## Fecal anionic metabolites after healthy-donor microbiota transplant in mice carrying ulcerative colitis microbiota

Germ-free C57BL/6 mice colonized with ulcerative colitis patient gut microbiota were either left untreated or given one transplant of healthy human fecal microbiota before feces were collected. The transplant largely prevented Clostridioides difficile growth in these mice. Organic acids and related anions were measured by capillary electrophoresis mass spectrometry in negative ion mode.

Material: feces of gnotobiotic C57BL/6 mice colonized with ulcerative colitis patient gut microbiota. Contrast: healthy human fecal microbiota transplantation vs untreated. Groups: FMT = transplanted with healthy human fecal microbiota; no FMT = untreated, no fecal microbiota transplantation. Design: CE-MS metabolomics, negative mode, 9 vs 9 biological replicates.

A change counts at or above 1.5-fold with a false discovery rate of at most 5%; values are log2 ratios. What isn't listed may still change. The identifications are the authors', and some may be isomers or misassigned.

Of 66 compounds compared, none was higher and 1 lower in “FMT” than in “no FMT”.

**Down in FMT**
Shikimic acid | -2.1, 9/9 agree

Shikimic acid, an intermediate in aromatic amino acid synthesis made by bacteria and plants but not by mammals, is lower after transplantation.